MSN Moesin, Sus scrofa

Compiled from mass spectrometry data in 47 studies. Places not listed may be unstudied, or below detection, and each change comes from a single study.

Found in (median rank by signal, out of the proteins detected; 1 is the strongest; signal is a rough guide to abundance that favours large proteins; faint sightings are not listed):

• anterior pituitary cells	no. 30 of 6400 (1 study)
• lung	no. 27 of 4600 (1 study)
• endometrium	no. 47 of 5100 (1 study)
• lung lower lobe	no. 38 of 3200 (1 study)
• lung	no. 45 of 4200 (2 studies, 43 to 47)
• glomerulus	no. 27 of 1400 (1 study)
• peripheral blood mononuclear cells	no. 42 of 2800 (1 study)
• lung upper lobe	no. 47 of 2900 (1 study)
• left atrium	no. 75 of 5200 (1 study)
• right atrium	no. 84 of 5200 (1 study)
• airway leukocytes	no. 61 of 2400 (1 study)
• IPEC-J2 cells	no. 64 of 2000 (1 study)
• artery	no. 68 of 2100 (1 study)
• left ventricle	no. 110 of 5000 (1 study)
• right ventricle	no. 120 of 5000 (1 study)
• stomach pylorus	no. 92 of 3000 (1 study)
• cecum	no. 110 of 3500 (1 study)
• IPEC-J2 cells (Sus scrofa with Salmonella enterica)	no. 95 of 2100 (1 study)
• small intestine submucosa	no. 83 of 1300 (1 study)
• stomach fundus	no. 110 of 2400 (1 study)
• distal colon	no. 130 of 3200 (1 study)
• proximal colon	no. 140 of 3500 (1 study)
• breast	no. 110 of 2200 (1 study)
• muscle satellite cells	no. 130 of 2700 (1 study)
• duodenum	no. 160 of 3500 (1 study)
• ileum	no. 160 of 3300 (1 study)
• granulosa cells	no. 170 of 3700 (2 studies, 120 to 210)
• jejunum	no. 170 of 3500 (1 study)
• heart	no. 150 of 1400 (1 study)
• adenohypophysis	no. 220 of 2600 (1 study)
• pituitary gland	no. 360 of 6400 (1 study)
• longissimus dorsi muscle	no. 350 of 5100 (1 study)
• jejunum (Sus scrofa domesticus with Porcine epidemic diarrhea virus)	no. 180 of 1300 (1 study)
• articular cartilage	no. 120 of 520 (1 study)
• vocal fold	no. 210 of 1600 (1 study)
• kidney	no. 360 of 3300 (1 study)
• jejunum	no. 240 of 1300 (1 study)
• skeletal muscle	no. 300 of 1800 (4 studies, 230 to 340)
• maxillary alveolar bone	no. 150 of 430 (1 study)
• mandibular alveolar bone	no. 160 of 400 (1 study)
• heart	no. 340 of 1700 (3 studies, 150 to 560)
• heart left ventricle	no. 410 of 2400 (2 studies, 290 to 540)
• pancreas	no. 690 of 6500 (2 studies, 84 to 1300)
• skeletal muscle (upper arm)	no. 370 of 1600 (1 study)
• skeletal muscle (thigh)	no. 400 of 1700 (1 study)
• pancreatic ductal organoids	no. 930 of 8300 (1 study)
• blood plasma	no. 330 of 1000 (1 study)
• cerebral cortex	no. 760 of 4600 (1 study)
• caudate nucleus	no. 840 of 5100 (1 study)
• liver	no. 780 of 3700 (2 studies, 690 to 880)
• triceps brachii muscle	no. 430 of 950 (1 study)
• biceps femoris muscle	no. 440 of 910 (1 study)
• skeletal muscle	no. 440 of 780 (1 study)
• fermented sausage (Sus scrofa with Lactococcus lactis)	no. 1000 of 1900 (1 study)
• liver	no. 990 of 1500 (1 study)

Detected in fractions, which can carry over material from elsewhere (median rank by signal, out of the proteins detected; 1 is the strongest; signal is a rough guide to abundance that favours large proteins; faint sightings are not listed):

• artery, decellularized extracellular matrix	no. 60 of 2400 (1 study)
• milk, extracellular vesicles	no. 49 of 280 (1 study)
• liver, microsomes	no. 150 of 1600 (1 study)
• seminal plasma, extracellular vesicles	no. 150 of 1500 (4 studies, 72 to 170)
• breast, decellularized extracellular matrix	no. 190 of 1300 (1 study)
• gastric parietal cells, tubulovesicles	no. 380 of 2400 (1 study)
• gastric parietal cells, stimulation-associated vesicles	no. 520 of 2400 (1 study)

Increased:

• liver microsomes of Göttingen minipigs; gestational day 108 vs adult: 1.7x (n=4)
• skeletal muscle of domestic pigs; DMD exon 52 deletion vs wild type, younger than 1 week: 1.7x (n=4)
• skeletal muscle of domestic pigs; DMD exon 52 deletion vs wild type, 4 months old: 3.2x (n=4)
• skeletal muscle (tibialis cranialis) of 3.5-month-old pigs; Duchenne muscular dystrophy model (DMD exon 52 deletion) vs wild type: 2.1x (n=3)

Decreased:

• longissimus dorsi muscle of large-body Lijiang pigs; 6 months vs 0 months old, large-body Lijiang pigs: 1.6x (n=3)